**emi5 – Succinate dehydrogenase assembly factor 2, mitochondrial, Schizosaccharomyces pombe [Q10440]**

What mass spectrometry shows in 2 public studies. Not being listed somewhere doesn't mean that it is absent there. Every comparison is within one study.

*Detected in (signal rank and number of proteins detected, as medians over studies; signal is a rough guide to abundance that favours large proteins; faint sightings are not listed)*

cultured cells  #1500 of 2400 (1 study)

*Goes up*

phosphate-free medium for 8 h vs before starvation, in Schizosaccharomyces pombe whole-cell lysates: 1.5-fold
phosphate-free medium for 12 h vs before starvation, in Schizosaccharomyces pombe whole-cell lysates: 1.9-fold
phosphate-free medium for 24 h vs before starvation, in Schizosaccharomyces pombe whole-cell lysates: 2.5-fold